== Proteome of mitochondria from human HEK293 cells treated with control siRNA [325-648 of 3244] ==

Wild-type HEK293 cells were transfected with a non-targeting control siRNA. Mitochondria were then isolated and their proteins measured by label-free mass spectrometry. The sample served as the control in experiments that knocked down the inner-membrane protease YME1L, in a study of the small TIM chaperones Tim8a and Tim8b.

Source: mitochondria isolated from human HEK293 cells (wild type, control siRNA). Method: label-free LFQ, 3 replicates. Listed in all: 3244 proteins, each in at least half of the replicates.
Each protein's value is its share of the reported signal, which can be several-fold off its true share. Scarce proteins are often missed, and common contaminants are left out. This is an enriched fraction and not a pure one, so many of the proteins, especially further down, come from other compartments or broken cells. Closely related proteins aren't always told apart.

symbol	accession	protein	abundance (%)	annotated_in
YWHAB	P31946	14-3-3 protein beta/alpha	0.06	cytoplasm and melanosome
IDH3G	P51553	Isocitrate dehydrogenase [NAD] subunit gamma, mitochondrial	0.06	mitochondrion
RCN1	Q15293	Reticulocalbin-1	0.06	endoplasmic reticulum
MIPEP	Q99797	Mitochondrial intermediate peptidase	0.059	mitochondrion
ANXA11	P50995	Annexin A11	0.059	cytoplasm and melanosome
MRPL53	Q96EL3	Large ribosomal subunit protein mL53	0.059	mitochondrion
KIF14	Q15058	Kinesin-like protein KIF14	0.059	nucleus and cytoplasm
ATP5MG	O75964	ATP synthase F(0) complex subunit g, mitochondrial	0.058	mitochondrion
RDX	P35241	Radixin	0.058	cell membrane and cytoplasm
MYL12A/MYL12B/MYL9	P19105	Myosin regulatory light chain 12A	0.058	
RPL10A	P62906	Large ribosomal subunit protein uL1	0.058	cytoplasm
TIMM9	Q9Y5J7	Mitochondrial import inner membrane translocase subunit Tim9	0.058	mitochondrion
SOD1	P00441	Superoxide dismutase [Cu-Zn]	0.058	cytoplasm and nucleus
FLNB	O75369	Filamin-B	0.058	cytoplasm and cell cortex
MTCH2	Q9Y6C9	Mitochondrial carrier homolog 2	0.058	mitochondrion
MTX2	O75431	Metaxin-2	0.057	mitochondrion
COX6C	P09669	Cytochrome c oxidase subunit 6C	0.057	mitochondrion
TKT	P29401	Transketolase	0.057	
YWHAZ	P63104	14-3-3 protein zeta/delta	0.057	cytoplasm and melanosome
DDOST	P39656	Dolichyl-diphosphooligosaccharide--protein glycosyltransferase 48 kDa subunit	0.057	endoplasmic reticulum
AHNAK	Q09666	Neuroblast differentiation-associated protein AHNAK	0.056	nucleus
RAB5C	P51148	Ras-related protein Rab-5C	0.055	cell membrane and early endosome membrane
HIBCH	Q6NVY1	3-hydroxyisobutyryl-CoA hydrolase, mitochondrial	0.055	mitochondrion
IVD	P26440	Isovaleryl-CoA dehydrogenase, mitochondrial	0.055	mitochondrion
NDUFV3	P56181	NADH dehydrogenase [ubiquinone] flavoprotein 3, mitochondrial	0.055	mitochondrion
PLOD1	Q02809	Procollagen-lysine,2-oxoglutarate 5-dioxygenase 1	0.055	rough endoplasmic reticulum membrane
SLC25A24	Q6NUK1	Mitochondrial adenyl nucleotide antiporter SLC25A24	0.055	mitochondrion
DIABLO	Q9NR28	Diablo IAP-binding mitochondrial protein	0.055	mitochondrion and cytoplasm
ABHD10	Q9NUJ1	Palmitoyl-protein thioesterase ABHD10, mitochondrial	0.055	mitochondrion
SUPV3L1	Q8IYB8	ATP-dependent RNA helicase SUPV3L1, mitochondrial	0.054	nucleus and mitochondrion
GNAS	P63092	Guanine nucleotide-binding protein G(s) subunit alpha isoforms short	0.054	cell membrane
PPP1CC	P36873	Serine/threonine-protein phosphatase PP1-gamma catalytic subunit	0.054	cytoplasm and nucleus
TAGLN2	P37802	Transgelin-2	0.054	
UQCRB	P14927	Cytochrome b-c1 complex subunit 7	0.054	mitochondrion
GAA	P10253	Lysosomal alpha-glucosidase	0.054	lysosome
ATP6V1A	P38606	V-type proton ATPase catalytic subunit A	0.054	cytoplasm and cytosol
SLC25A10	Q9UBX3	Mitochondrial dicarboxylate carrier	0.054	mitochondrion
TXN2	Q99757	Thioredoxin, mitochondrial	0.054	mitochondrion
ACAD9	Q9H845	Complex I assembly factor ACAD9, mitochondrial	0.054	mitochondrion
NFS1	Q9Y697	Cysteine desulfurase	0.054	mitochondrion and cytoplasm
GGH	Q92820	Gamma-glutamyl hydrolase	0.053	secreted and extracellular space
MRPL39	Q9NYK5	Large ribosomal subunit protein mL39	0.053	mitochondrion
CTSB	P07858	Cathepsin B	0.053	lysosome and melanosome
MRPL17	Q9NRX2	Large ribosomal subunit protein bL17m	0.053	mitochondrion
NDUFAF4	Q9P032	NADH dehydrogenase [ubiquinone] 1 alpha subcomplex assembly factor 4	0.053	mitochondrion and membrane
B2M	P61769	Beta-2-microglobulin	0.053	secreted and cell surface
MRPL13	Q9BYD1	Large ribosomal subunit protein uL13m	0.053	mitochondrion
GOLGB1	Q14789	Golgin subfamily B member 1	0.053	Golgi
RAN	P62826	GTP-binding nuclear protein Ran	0.053	nucleus and cytoplasm
KIF23	Q02241	Kinesin-like protein KIF23	0.053	nucleus and cytoplasm
TECR	Q9NZ01	Very-long-chain enoyl-CoA reductase	0.053	endoplasmic reticulum
LMAN2	Q12907	Vesicular integral-membrane protein VIP36	0.052	endoplasmic reticulum and Golgi
RANBP2	P49792	E3 SUMO-protein ligase RanBP2	0.052	nucleus and nuclear pore complex
PRKDC	P78527	DNA-dependent protein kinase catalytic subunit	0.052	nucleus and nucleolus
CTSD	P07339	Cathepsin D	0.052	lysosome and melanosome
ATP5ME	P56385	ATP synthase F(0) complex subunit e, mitochondrial	0.052	mitochondrion
LYRM7	Q5U5X0	Complex III assembly factor LYRM7	0.052	mitochondrion
EPB41L3	Q9Y2J2	Band 4.1-like protein 3	0.052	cytoplasm and cytoskeleton
TP53	P04637	Cellular tumor antigen p53	0.052	cytoplasm and nucleus
COA7	Q96BR5	Cytochrome c oxidase assembly factor 7	0.051	mitochondrion
NOMO1	Q15155	BOS complex subunit NOMO1	0.051	endoplasmic reticulum
BCKDHA	P12694	2-oxoisovalerate dehydrogenase subunit alpha, mitochondrial	0.051	mitochondrion
TXNRD2	Q9NNW7	Thioredoxin reductase 2, mitochondrial	0.051	mitochondrion
NSF	P46459	Vesicle-fusing ATPase	0.051	cytoplasm
LMNB1	P20700	Lamin-B1	0.05	nucleus
ACSL4	O60488	Long-chain-fatty-acid--CoA ligase 4	0.05	mitochondrion and peroxisome
LAMP1	P11279	Lysosome-associated membrane glycoprotein 1	0.05	lysosome and endosome membrane
MMUT	P22033	Methylmalonyl-CoA mutase, mitochondrial	0.05	mitochondrion and cytoplasm
RAB10	P61026	Ras-related protein Rab-10	0.05	cytoplasmic vesicle membrane and Golgi
ACOT9	Q9Y305	Acyl-coenzyme A thioesterase 9, mitochondrial	0.05	mitochondrion
SLC25A4	P12235	ADP/ATP translocase 1	0.05	mitochondrion and membrane
MRPL38	Q96DV4	Large ribosomal subunit protein mL38	0.05	mitochondrion
MTHFD1	P11586	C-1-tetrahydrofolate synthase, cytoplasmic	0.05	cytoplasm
NUDT19	A8MXV4	Acyl-coenzyme A diphosphatase NUDT19	0.049	peroxisome
AASS	Q9UDR5	Alpha-aminoadipic semialdehyde synthase, mitochondrial	0.049	mitochondrion
PABPC1	P11940	Polyadenylate-binding protein 1	0.049	cytoplasm and stress granule
ALDH5A1	P51649	Succinate-semialdehyde dehydrogenase, mitochondrial	0.049	mitochondrion
ALDH6A1	Q02252	Methylmalonate-semialdehyde/malonate-semialdehyde dehydrogenase [acylating], mitochondrial	0.049	mitochondrion
RPLP2	P05387	Large ribosomal subunit protein P2	0.049	
RPL5	P46777	Large ribosomal subunit protein uL18	0.048	cytoplasm and nucleus
SERPINH1	P50454	Serpin H1	0.048	endoplasmic reticulum
LAMP2	P13473	Lysosome-associated membrane glycoprotein 2	0.048	lysosome and endosome membrane
SLC1A5	Q15758	Neutral amino acid transporter B(0)	0.048	cell membrane and melanosome
MTX1	Q13505	Metaxin-1	0.048	membrane and mitochondrion
SEC63	Q9UGP8	Translocation protein SEC63 homolog	0.048	endoplasmic reticulum
MCAT	Q8IVS2	Malonyl-CoA-acyl carrier protein transacylase, mitochondrial	0.047	mitochondrion
PGAM1	P18669	Phosphoglycerate mutase 1	0.047	
SDHC	Q99643	Succinate dehydrogenase cytochrome b560 subunit, mitochondrial	0.047	mitochondrion
SCP2	P22307	Sterol carrier protein 2	0.047	peroxisome and cytoplasm
YBX1	P67809	Y-box-binding protein 1	0.047	cytoplasm and nucleus
ELAC2	Q9BQ52	Zinc phosphodiesterase ELAC protein 2	0.047	mitochondrion and nucleus
RHOA/RHOC	P61586	Transforming protein RhoA	0.047	cell membrane and cytoplasm
NPC2	P61916	NPC intracellular cholesterol transporter 2	0.047	secreted and endoplasmic reticulum
RPL27A	P46776	Large ribosomal subunit protein uL15	0.046	cytoplasm
SSR4	P51571	Translocon-associated protein subunit delta	0.046	endoplasmic reticulum
NDUFS8	O00217	NADH dehydrogenase [ubiquinone] iron-sulfur protein 8, mitochondrial	0.046	mitochondrion
RAC1	P63000	Ras-related C3 botulinum toxin substrate 1	0.046	cell membrane and melanosome
CTNNB1	P35222	Catenin beta-1	0.046	cytoplasm and nucleus
EPRS1	P07814	Bifunctional glutamate/proline--tRNA ligase	0.046	cytoplasm and cytosol
CYFIP2	Q96F07	Cytoplasmic FMR1-interacting protein 2	0.046	cytoplasm and nucleus
DNAJC9	Q8WXX5	DnaJ homolog subfamily C member 9	0.046	nucleus and cytoplasm
CTNND1	O60716	Catenin delta-1	0.046	cell junction and adherens junction
PGD	P52209	6-phosphogluconate dehydrogenase, decarboxylating	0.046	cytoplasm
RPS3A	P61247	Small ribosomal subunit protein eS1	0.045	cytoplasm and nucleus
CNP	P09543	2',3'-cyclic-nucleotide 3'-phosphodiesterase	0.045	membrane and melanosome
LAMC1	P11047	Laminin subunit gamma-1	0.045	secreted and extracellular space
CCT6A	P40227	T-complex protein 1 subunit zeta	0.045	cytoplasm
VWA8	A3KMH1	von Willebrand factor A domain-containing protein 8	0.045	mitochondrion and peroxisome
CTSC	P53634	Dipeptidyl peptidase 1	0.045	lysosome
MRPS17	Q9Y2R5	Small ribosomal subunit protein uS17m	0.045	mitochondrion
MRPS25	P82663	Small ribosomal subunit protein mS25	0.045	mitochondrion
FECH	P22830	Ferrochelatase, mitochondrial	0.044	mitochondrion
PC	P11498	Pyruvate carboxylase, mitochondrial	0.044	mitochondrion
UQCRQ	O14949	Cytochrome b-c1 complex subunit 8	0.044	mitochondrion
RHOT2	Q8IXI1	Mitochondrial Rho GTPase 2	0.044	mitochondrion
NT5DC2	Q9H857	5'-nucleotidase domain-containing protein 2	0.044	cytoplasm
NDUFA3	O95167	NADH dehydrogenase [ubiquinone] 1 alpha subcomplex subunit 3	0.044	mitochondrion
COMT	P21964	Catechol O-methyltransferase	0.044	cytoplasm and cell membrane
CCDC47	Q96A33	PAT complex subunit CCDC47	0.044	endoplasmic reticulum and rough endoplasmic reticulum membrane
DDX3X/DDX3Y	O00571	ATP-dependent RNA helicase DDX3X	0.044	cell membrane and nucleus
CASK	O14936	Peripheral plasma membrane protein CASK	0.044	nucleus and cytoplasm
MYO1D	O94832	Unconventional myosin-Id	0.044	cytoplasm and perikaryon
CISD1	Q9NZ45	CDGSH iron-sulfur domain-containing protein 1	0.043	mitochondrion
SCARB2	Q14108	Lysosome membrane protein 2	0.043	lysosome
NDUFB11	Q9NX14	NADH dehydrogenase [ubiquinone] 1 beta subcomplex subunit 11, mitochondrial	0.043	mitochondrion
MRPL4	Q9BYD3	Large ribosomal subunit protein uL4m	0.043	mitochondrion
OXA1L	Q15070	Mitochondrial inner membrane protein OXA1L	0.043	mitochondrion
NPM1	P06748	Nucleophosmin	0.043	nucleus and nucleolus
HIBADH	P31937	3-hydroxyisobutyrate dehydrogenase, mitochondrial	0.043	mitochondrion
EPHX1	P07099	Epoxide hydrolase 1	0.043	microsome membrane and endoplasmic reticulum
NUCB2	P80303	Nucleobindin-2	0.043	Golgi and membrane
MT-CO3	P00414	Cytochrome c oxidase subunit 3	0.043	mitochondrion
MRPS5	P82675	Small ribosomal subunit protein uS5m	0.043	mitochondrion
DNAJC11	Q9NVH1	DnaJ homolog subfamily C member 11	0.042	mitochondrion
EMC1	Q8N766	ER membrane protein complex subunit 1	0.042	endoplasmic reticulum
CARS2	Q9HA77	Probable cysteine--tRNA ligase, mitochondrial	0.042	mitochondrion
FDXR	P22570	NADPH:adrenodoxin oxidoreductase, mitochondrial	0.042	mitochondrion
STT3A	P46977	Dolichyl-diphosphooligosaccharide--protein glycosyltransferase subunit STT3A	0.042	endoplasmic reticulum
MACROH2A1	O75367	Core histone macro-H2A.1	0.042	nucleus and chromosome
NDUFV2	P19404	NADH dehydrogenase [ubiquinone] flavoprotein 2, mitochondrial	0.042	mitochondrion
CAT	P04040	Catalase	0.042	peroxisome
GCDH	Q92947	Glutaryl-CoA dehydrogenase, mitochondrial	0.041	mitochondrion
CPD	O75976	Carboxypeptidase D	0.041	cell membrane
MRPL10	Q7Z7H8	Large ribosomal subunit protein uL10m	0.041	mitochondrion
NDUFB9	Q9Y6M9	NADH dehydrogenase [ubiquinone] 1 beta subcomplex subunit 9	0.041	mitochondrion
MMAB	Q96EY8	Corrinoid adenosyltransferase MMAB	0.041	mitochondrion
DSP	P15924	Desmoplakin	0.041	cell junction and desmosome
CCT7	Q99832	T-complex protein 1 subunit eta	0.041	cytoplasm
NDUFS6	O75380	NADH dehydrogenase [ubiquinone] iron-sulfur protein 6, mitochondrial	0.041	mitochondrion
MRPL45	Q9BRJ2	Large ribosomal subunit protein mL45	0.041	mitochondrion
MRPL42	Q9Y6G3	Large ribosomal subunit protein mL42	0.04	mitochondrion
PARK7	Q99497	Parkinson disease protein 7	0.04	cell membrane and cytoplasm
HNRNPH1	P31943	Heterogeneous nuclear ribonucleoprotein H	0.04	nucleus and nucleoplasm
FAM136A	Q96C01	Protein FAM136A	0.04	
MRPL24	Q96A35	Large ribosomal subunit protein uL24m	0.04	mitochondrion
JUP	P14923	Junction plakoglobin	0.04	cell junction and adherens junction
CDC42	P60953	Cell division control protein 42 homolog	0.04	cell membrane and cytoplasm
MPST	P25325	3-mercaptopyruvate sulfurtransferase	0.04	cytoplasm and mitochondrion
FTH1	P02794	Ferritin heavy chain	0.04	cytoplasm and lysosome
AP2B1	P63010	AP-2 complex subunit beta	0.04	cell membrane and membrane
MRPS30	Q9NP92	Large ribosomal subunit protein mL65	0.04	mitochondrion
ATP6V1B2	P21281	V-type proton ATPase subunit B, brain isoform	0.04	apical cell membrane and melanosome
MTPAP	Q9NVV4	Poly(A) RNA polymerase, mitochondrial	0.04	cytoplasm and mitochondrion
MAN2B1	O00754	Lysosomal alpha-mannosidase	0.039	lysosome
YTHDC2	Q9H6S0	3'-5' RNA helicase YTHDC2	0.039	cytoplasm and perinuclear region
HDLBP	Q00341	Vigilin	0.039	cytoplasm and nucleus
COX7C	P15954	Cytochrome c oxidase subunit 7C, mitochondrial	0.039	mitochondrion
LMAN1	P49257	Protein ERGIC-53	0.039	endoplasmic reticulum and Golgi
PA2G4	Q9UQ80	Proliferation-associated protein 2G4	0.039	cytoplasm and nucleus
MRPL50	Q8N5N7	Large ribosomal subunit protein mL50	0.039	mitochondrion
MYO1C	O00159	Unconventional myosin-Ic	0.039	cytoplasm and nucleus
TTC19	Q6DKK2	Tetratricopeptide repeat protein 19, mitochondrial	0.039	mitochondrion
GSR	P00390	Glutathione reductase, mitochondrial	0.038	mitochondrion and cytoplasm
PPA1	Q15181	Inorganic pyrophosphatase	0.038	cytoplasm
MRPL44	Q9H9J2	Large ribosomal subunit protein mL44	0.038	mitochondrion
DHTKD1	Q96HY7	2-oxoadipate dehydrogenase complex component E1	0.038	mitochondrion
ZMPSTE24	O75844	CAAX prenyl protease 1 homolog	0.038	endoplasmic reticulum and nucleus
NIPSNAP2	O75323	Protein NipSnap homolog 2	0.038	mitochondrion
TMED2	Q15363	Transmembrane emp24 domain-containing protein 2	0.038	cytoplasmic vesicle membrane and cytoplasmic vesicle
PDHX	O00330	Pyruvate dehydrogenase protein X component, mitochondrial	0.038	mitochondrion
UCHL1	P09936	Ubiquitin carboxyl-terminal hydrolase isozyme L1	0.038	cytoplasm and endoplasmic reticulum
MRPL3	P09001	Large ribosomal subunit protein uL3m	0.038	mitochondrion
DBT	P11182	Lipoamide acyltransferase component of branched-chain alpha-keto acid dehydrogenase complex, mitochondrial	0.038	mitochondrion
FAHD1	Q6P587	Oxaloacetate tautomerase FAHD1, mitochondrial	0.038	mitochondrion and cytoplasm
EIF4A1	P60842	Eukaryotic initiation factor 4A-I	0.038	cytoplasm and perinuclear region
RTN4	Q9NQC3	Reticulon-4	0.038	endoplasmic reticulum and cell membrane
ATP5MF	P56134	ATP synthase F(0) complex subunit f, mitochondrial	0.038	mitochondrion
TMPO	P42166	Lamina-associated polypeptide 2, isoform alpha	0.037	nucleus and chromosome
HARS2	P49590	Histidine--tRNA ligase, mitochondrial	0.037	mitochondrion
RPL17	P18621	Large ribosomal subunit protein uL22	0.037	cytoplasm
HK1	P19367	Hexokinase-1	0.037	mitochondrion and cytoplasm
ATPAF1	Q5TC12	ATP synthase mitochondrial F1 complex assembly factor 1	0.037	mitochondrion
FAM3C	Q92520	Protein FAM3C	0.037	secreted and cytoplasmic vesicle
MACF1	Q9UPN3	Microtubule-actin cross-linking factor 1, isoforms 1/2/3/4/5	0.037	cytoplasm and cytoskeleton
RPL13	P26373	Large ribosomal subunit protein eL13	0.036	cytoplasm
AKAP1	Q92667	A-kinase anchor protein 1, mitochondrial	0.036	mitochondrion
MRPL11	Q9Y3B7	Large ribosomal subunit protein uL11m	0.036	mitochondrion
SCRIB	Q14160	Protein scribble homolog	0.036	cell membrane and cell junction
FASTKD2	Q9NYY8	FAST kinase domain-containing protein 2, mitochondrial	0.036	mitochondrion
COQ8A	Q8NI60	Atypical kinase COQ8A, mitochondrial	0.036	mitochondrion
RACK1	P63244	Small ribosomal subunit protein RACK1	0.036	cell membrane and cytoplasm
HSD17B12	Q53GQ0	Very-long-chain 3-oxoacyl-CoA reductase	0.036	endoplasmic reticulum
UTRN	P46939	Utrophin	0.036	postsynaptic cell membrane and cytoplasm
ATP5IF1	Q9UII2	ATPase inhibitor, mitochondrial	0.036	mitochondrion
EEF1G	P26641	Elongation factor 1-gamma	0.036	
HEXA	P06865	Beta-hexosaminidase subunit alpha	0.036	lysosome
MRPL19	P49406	Large ribosomal subunit protein bL19m	0.036	mitochondrion
RAB2A	P61019	Ras-related protein Rab-2A	0.036	endoplasmic reticulum and melanosome
ALDH4A1	P30038	Delta-1-pyrroline-5-carboxylate dehydrogenase, mitochondrial	0.036	mitochondrion
MARCKSL1	P49006	MARCKS-related protein	0.036	cytoplasm and cytoskeleton
MRPS10	P82664	Small ribosomal subunit protein uS10m	0.035	mitochondrion
MOGS	Q13724	Mannosyl-oligosaccharide glucosidase	0.035	endoplasmic reticulum
PHGDH	O43175	D-3-phosphoglycerate dehydrogenase	0.035	
MRE11	P49959	Double-strand break repair protein MRE11	0.035	nucleus and chromosome
HM13	Q8TCT9	Signal peptide peptidase	0.035	endoplasmic reticulum and membrane
VAPB	O95292	Vesicle-associated membrane protein-associated protein B/C	0.035	endoplasmic reticulum
CREG1	O75629	Protein CREG1	0.035	secreted
NDUFAF7	Q7L592	Protein arginine methyltransferase NDUFAF7, mitochondrial	0.035	mitochondrion
RPL8	P62917	Large ribosomal subunit protein uL2	0.035	cytoplasm
HNRNPC	P07910	Heterogeneous nuclear ribonucleoproteins C1/C2	0.035	nucleus
H3C15	Q71DI3	Histone H3.2	0.035	nucleus and chromosome
NSUN2	Q08J23	RNA cytosine C(5)-methyltransferase NSUN2	0.035	nucleus and nucleolus
BCL2L13	Q9BXK5	Bcl-2-like protein 13	0.035	mitochondrion and nucleus
SUCLG2	Q96I99	Succinate--CoA ligase [GDP-forming] subunit beta, mitochondrial	0.034	mitochondrion
GSTK1	Q9Y2Q3	Glutathione S-transferase kappa 1	0.034	peroxisome
FLOT2	Q14254	Flotillin-2	0.034	cell membrane and membrane
MRPL47	Q9HD33	Large ribosomal subunit protein uL29m	0.034	mitochondrion
SERBP1	Q8NC51	SERPINE1 mRNA-binding protein 1	0.034	cytoplasm and nucleus
TFRC	P02786	Transferrin receptor protein 1	0.034	cell membrane and melanosome
FDFT1	P37268	Squalene synthase	0.034	endoplasmic reticulum
ACSL3	O95573	Fatty acid CoA ligase Acsl3	0.034	mitochondrion and peroxisome
EPB41	P11171	Protein 4.1	0.034	cytoplasm and cytoskeleton
MIX23	Q4VC31	Protein MIX23	0.034	
PCMT1	P22061	Protein-L-isoaspartate(D-aspartate) O-methyltransferase	0.034	cytoplasm and cytosol
RCN2	Q14257	Reticulocalbin-2	0.034	endoplasmic reticulum
DNAJB11	Q9UBS4	DnaJ homolog subfamily B member 11	0.034	endoplasmic reticulum
HNRNPA3	P51991	Heterogeneous nuclear ribonucleoprotein A3	0.034	nucleus
GPT2	Q8TD30	Alanine aminotransferase 2	0.033	
MGME1	Q9BQP7	Mitochondrial genome maintenance exonuclease 1	0.033	mitochondrion
MRPL58	Q14197	Large ribosomal subunit protein mL62	0.033	mitochondrion
CCT4	P50991	T-complex protein 1 subunit delta	0.033	cytoplasm and melanosome
HAX1	O00165	HCLS1-associated protein X-1	0.033	mitochondrion and endoplasmic reticulum
MIF	P14174	Macrophage migration inhibitory factor	0.033	secreted and cytoplasm
TMEM43	Q9BTV4	Transmembrane protein 43	0.033	endoplasmic reticulum and nucleus
OCIAD2	Q56VL3	OCIA domain-containing protein 2	0.033	endosome and mitochondrion
ARL8B/ARL8A	Q9NVJ2	ADP-ribosylation factor-like protein 8B	0.033	late endosome membrane and lysosome
MRPS2	Q9Y399	Small ribosomal subunit protein uS2m	0.033	mitochondrion
EBP	Q15125	3-beta-hydroxysteroid-Delta(8),Delta(7)-isomerase	0.033	endoplasmic reticulum and nucleus
TAMM41	Q96BW9	Phosphatidate cytidylyltransferase, mitochondrial	0.032	mitochondrion
SRPRB	Q9Y5M8	Signal recognition particle receptor subunit beta	0.032	endoplasmic reticulum
OCLN	Q16625	Occludin	0.032	cell membrane and cell junction
VAT1	Q99536	Synaptic vesicle membrane protein VAT-1 homolog	0.032	cytoplasm and mitochondrion
LAMB1	P07942	Laminin subunit beta-1	0.032	secreted and extracellular space
MRPS18A	Q9NVS2	Large ribosomal subunit protein mL66	0.032	mitochondrion
POR	P16435	NADPH--cytochrome P450 reductase	0.032	endoplasmic reticulum
MT-CO1	P00395	Cytochrome c oxidase subunit 1	0.032	mitochondrion
MRPL9	Q9BYD2	Large ribosomal subunit protein bL9m	0.032	mitochondrion
MRPS16	Q9Y3D3	Small ribosomal subunit protein bS16m	0.032	mitochondrion
NDUFS7	O75251	NADH dehydrogenase [ubiquinone] iron-sulfur protein 7, mitochondrial	0.032	mitochondrion
IQGAP2	Q13576	Ras GTPase-activating-like protein IQGAP2	0.032	
RPSA	P08865	Small ribosomal subunit protein uS2	0.032	cell membrane and cytoplasm
GLG1	Q92896	Golgi apparatus protein 1	0.032	Golgi and cytoplasm
FKBP8	Q14318	Peptidyl-prolyl cis-trans isomerase FKBP8	0.032	mitochondrion
GLRX5	Q86SX6	Glutaredoxin-related protein 5, mitochondrial	0.032	mitochondrion
LARS2	Q15031	Leucine--tRNA ligase, mitochondrial	0.031	mitochondrion
CD81	P60033	CD81 antigen	0.031	cell membrane and basolateral cell membrane
CLPTM1	O96005	Putative lipid scramblase CLPTM1	0.031	membrane
PDCD6IP	Q8WUM4	Programmed cell death 6-interacting protein	0.031	cytoplasm and cytosol
MRPL49	Q13405	Large ribosomal subunit protein mL49	0.031	mitochondrion
NDUFA7	O95182	NADH dehydrogenase [ubiquinone] 1 alpha subcomplex subunit 7	0.031	mitochondrion
RPL31	P62899	Large ribosomal subunit protein eL31	0.031	cytoplasm
XPNPEP3	Q9NQH7	Xaa-Pro aminopeptidase 3	0.031	mitochondrion and cytoplasm
PEBP1	P30086	Phosphatidylethanolamine-binding protein 1	0.031	cytoplasm
SLC12A2	P55011	Solute carrier family 12 member 2	0.031	basolateral cell membrane
PTGES3	Q15185	Prostaglandin E synthase 3	0.031	cytoplasm
ERAL1	O75616	GTPase Era, mitochondrial	0.031	mitochondrion
GDI2	P50395	Rab GDP dissociation inhibitor beta	0.031	cytoplasm and membrane
RPL7A	P62424	Large ribosomal subunit protein eL8	0.031	cytoplasm
RANGAP1	P46060	Ran GTPase-activating protein 1	0.031	cytoplasm and nucleus
MRPS28	Q9Y2Q9	Small ribosomal subunit protein bS1m	0.031	mitochondrion
TPM3	P06753	Tropomyosin alpha-3 chain	0.031	cytoplasm and cytoskeleton
GART	P22102	Trifunctional purine biosynthetic protein adenosine-3	0.031	
MYO1B	O43795	Unconventional myosin-Ib	0.031	
MRPL15	Q9P015	Large ribosomal subunit protein uL15m	0.031	mitochondrion
NIPSNAP3A	Q9UFN0	Protein NipSnap homolog 3A	0.031	cytoplasm and cytosol
KRT8	P05787	Keratin, type II cytoskeletal 8	0.03	cytoplasm and nucleus
RACGAP1	Q9H0H5	Rac GTPase-activating protein 1	0.03	nucleus and cytoplasm
RPL19	P84098	Large ribosomal subunit protein eL19	0.03	cytoplasm
PLD3	Q8IV08	5'-3' exonuclease PLD3	0.03	endoplasmic reticulum and lysosome
ACLY	P53396	ATP-citrate synthase	0.03	cytoplasm and cytosol
ITPR3	Q14573	Inositol 1,4,5-trisphosphate-gated calcium channel ITPR3	0.03	endoplasmic reticulum and cytoplasmic vesicle
HNRNPR	O43390	Heterogeneous nuclear ribonucleoprotein R	0.03	nucleus and microsome
NFU1	Q9UMS0	NFU1 iron-sulfur cluster scaffold homolog, mitochondrial	0.03	mitochondrion and cytoplasm
HNRNPM	P52272	Heterogeneous nuclear ribonucleoprotein M	0.03	nucleus and nucleolus
MRPL28	Q13084	Large ribosomal subunit protein bL28m	0.03	mitochondrion
SNAP23	O00161	Synaptosomal-associated protein 23	0.03	cell membrane and synapse
RPL3	P39023	Large ribosomal subunit protein uL3	0.03	nucleus and nucleolus
PCCB	P05166	Propionyl-CoA carboxylase beta chain, mitochondrial	0.03	mitochondrion
HCCS	P53701	Holocytochrome c-type synthase	0.03	mitochondrion and membrane
RPL18	Q07020	Large ribosomal subunit protein eL18	0.03	cytoplasm and cytosol
NDUFA6	P56556	NADH dehydrogenase [ubiquinone] 1 alpha subcomplex subunit 6	0.03	mitochondrion
CRTAP	O75718	Cartilage-associated protein	0.03	secreted and extracellular space
CHCHD2/CHCHD2P9	Q9Y6H1	Coiled-coil-helix-coiled-coil-helix domain-containing protein 2	0.03	nucleus and mitochondrion
ETFDH	Q16134	Electron transfer flavoprotein-ubiquinone oxidoreductase, mitochondrial	0.03	mitochondrion
COX15	Q7KZN9	Heme A synthase COX15	0.029	mitochondrion
FAF2	Q96CS3	FAS-associated factor 2	0.029	cytoplasm and lipid droplet
RMDN3	Q96TC7	Regulator of microtubule dynamics protein 3	0.029	mitochondrion and cytoplasm
EEA1	Q15075	Early endosome antigen 1	0.029	cytoplasm and early endosome membrane
MATR3	P43243	Matrin-3	0.029	nucleus
MICU2	Q8IYU8	Calcium uptake protein 2, mitochondrial	0.029	mitochondrion
AFDN	P55196	Afadin	0.029	cell junction and adherens junction
ILF3	Q12906	Interleukin enhancer-binding factor 3	0.029	nucleus and nucleolus
WARS2	Q9UGM6	Tryptophan--tRNA ligase, mitochondrial	0.029	mitochondrion
RAB8A	P61006	Ras-related protein Rab-8A	0.029	cell membrane and Golgi
HTRA2	O43464	Serine protease HTRA2, mitochondrial	0.029	mitochondrion and endoplasmic reticulum
UBE2N/UBE2NL	P61088	Ubiquitin-conjugating enzyme E2 N	0.029	nucleus and cytoplasm
MRPL40	Q9NQ50	Large ribosomal subunit protein mL40	0.029	mitochondrion
NAP1L1	P55209	Nucleosome assembly protein 1-like 1	0.029	nucleus and melanosome
LBR	Q14739	Delta(14)-sterol reductase LBR	0.029	nucleus and endoplasmic reticulum
ACTN1	P12814	Alpha-actinin-1	0.029	cytoplasm and cytoskeleton
COA3	Q9Y2R0	Cytochrome c oxidase assembly factor 3 homolog, mitochondrial	0.029	mitochondrion
RPL7	P18124	Large ribosomal subunit protein uL30	0.029	cytoplasm
NADK2	Q4G0N4	NAD kinase 2, mitochondrial	0.029	mitochondrion
GADD45GIP1	Q8TAE8	Large ribosomal subunit protein mL64	0.029	mitochondrion and nucleus